Title: Rattus norvegicus Snx2, Sorting nexin-2

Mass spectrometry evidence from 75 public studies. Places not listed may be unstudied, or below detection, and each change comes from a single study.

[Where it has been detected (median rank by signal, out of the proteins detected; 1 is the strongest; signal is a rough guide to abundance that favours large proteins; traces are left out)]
- heart primordium — #610 of 7200 (1 study)
- INS-1 cells — #530 of 5000 (1 study)
- NR8383 cells — #580 of 6000 (1 study)
- INS-1E cells — #630 of 6300 (2 studies, 320 to 930)
- kidney tubules — #660 of 5900 (1 study)
- primitive heart tube — #740 of 7100 (1 study)
- cerebellum molecular layer — #680 of 5100 (1 study)
- kidney — #750 of 6200 (4 studies, 530 to 890)
- Sertoli cells — #660 of 4400 (1 study)
- cerebellar white matter — #720 of 4900 (1 study)
- cardiomyocytes — #680 of 4200 (2 studies, 420 to 940)
- medial prefrontal cortex — #700 of 4500 (1 study)
- lung — #960 of 7600 (2 studies, 880 to 1000)
- spermatocytes — #740 of 4300 (1 study)
- spermatids — #740 of 4200 (1 study)
- cultured neuronal cells — #920 of 6300 (1 study)
- neurointermediate lobe of pituitary — #1000 of 7400 (2 studies, 970 to 1100)
- glomerulus — #950 of 6200 (1 study)
- trigeminal ganglion — #860 of 4800 (1 study)
- right atrium — #950 of 5700 (1 study)
- left atrium — #980 of 5600 (1 study)
- astrocytes — #820 of 3700 (1 study)
- thymus — #880 of 3800 (1 study)
- left ventricle — #1100 of 5400 (1 study)
- cardiac fibroblasts — #770 of 2800 (1 study)
- right ventricle — #1100 of 5300 (1 study)
- frontal cortex — #1200 of 5800 (2 studies, 1000 to 1300)
- nucleus accumbens — #1200 of 5900 (2 studies, 1000 to 1400)
- PC12 cells — #980 of 3700 (2 studies, 700 to 1300)
- medial amygdala — #1100 of 4500 (1 study)
- hippocampus — #1100 of 4600 (8 studies, middle half 1100 to 1400)
- RCS cells — #980 of 3400 (1 study)
- heart left ventricle — #980 of 3300 (4 studies, 540 to 1500)
- cardiomyocyte-neuron co-culture — #850 of 2500 (1 study)
- submandibular gland — #1200 of 4700 (1 study)
- liver — #1100 of 3600 (8 studies, middle half 860 to 1200)
- spinal cord — #1500 of 6700 (2 studies, 1300 to 1600)
- prostate — #1100 of 3900 (1 study)
- visual cortex — #840 of 1900 (1 study)
- bone marrow mesenchymal stromal cells — #1700 of 7300 (1 study)
- oligodendrocyte precursor cells — #1200 of 3400 (1 study)
- neocortex — #1200 of 3300 (1 study)
- cortical neurons — #1300 of 3300 (2 studies)
- brain — #1300 of 3300 (5 studies, 580 to 1700)
- R28 cells — #1600 of 4200 (1 study)
- heart — #1600 of 4400 (7 studies, 1100 to 2700)
- testis — #1600 of 4400 (2 studies)
- colon — #1100 of 1800 (1 study)
- ovary — #1200 of 2400 (1 study)
- skeletal muscle — #1500 of 3400 (1 study)
- cerebral cortex — #1600 of 3900 (1 study)
- primary hepatocytes — #1500 of 2200 (1 study)
- atrial cardiomyocytes — #2200 of 4400 (1 study)

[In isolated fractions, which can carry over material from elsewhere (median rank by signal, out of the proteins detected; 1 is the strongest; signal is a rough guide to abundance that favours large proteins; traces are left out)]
- brain, synaptic vesicles — #190 of 3200 (1 study)
- INS-1E cells, cytoplasm — #410 of 6800 (1 study)
- right ventricle, mitochondria — #590 of 2500 (1 study)
- frontal cortex, synaptosomes — #1100 of 6700 (1 study)
- cultured neuronal cells, culture medium — #830 of 2900 (1 study)

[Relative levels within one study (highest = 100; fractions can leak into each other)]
- kidney 100, lung 64, testis 37, skeletal muscle 37
- fractions of INS-1E cells: cytoplasm 100, whole 32, nucleus 3, membranes 2

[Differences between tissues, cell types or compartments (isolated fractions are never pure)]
- Rattus norvegicus INS-1E cells; cytoplasm vs total lysate: 2.5× higher (n=3)
- Rattus norvegicus INS-1E cells; membrane fraction vs total lysate: 17× lower (n=3)
- Rattus norvegicus INS-1E cells; nucleus vs total lysate: 13× lower (n=3)
- Rattus norvegicus; kidney vs liver: 1.9× higher (n=3)
- Rattus norvegicus; tubules vs glomeruli, after ex vivo perifusion: 1.9× higher (n=3)
- Rattus norvegicus; lung vs kidney: 1.7× lower (n=4)
- Rattus norvegicus; leg muscle vs kidney: 2.5× lower (n=4)
- Rattus norvegicus; testis vs kidney: 2.6× lower (n=4)

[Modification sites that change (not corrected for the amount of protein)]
- S119 phosphorylation (B2RYP4): kidney of Wistar rats; cyclosporine A (3 days) vs saline vehicle: 1.4× higher (n=4)
- S119 phosphorylation (B2RYP4): kidney of Wistar rats; cyclosporine A (3 weeks) vs saline vehicle: 1.5× higher (n=4)